# Mitochondrial 2-oxodicarboxylate carrier (Slc25a21), Rattus norvegicus [Q99JD3]

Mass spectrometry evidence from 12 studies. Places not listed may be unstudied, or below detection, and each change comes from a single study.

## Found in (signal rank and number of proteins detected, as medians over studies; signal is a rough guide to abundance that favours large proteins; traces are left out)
- kidney tubules	rank 900 of 5900 (1 study)
- glomerulus	rank 1200 of 6200 (1 study)
- heart	rank 2600 of 5500 (4 studies, 1600 to 3800)
- heart left ventricle	rank 2200 of 3400 (3 studies, 2000 to 2400)
- liver	rank 2600 of 4300 (4 studies, 1300 to 3900)
- kidney	rank 4600 of 7600 (2 studies, 4500 to 4700)

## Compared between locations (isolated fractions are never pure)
- tubules vs glomeruli, after ex vivo perifusion, in Rattus norvegicus: 1.8× higher (n=3)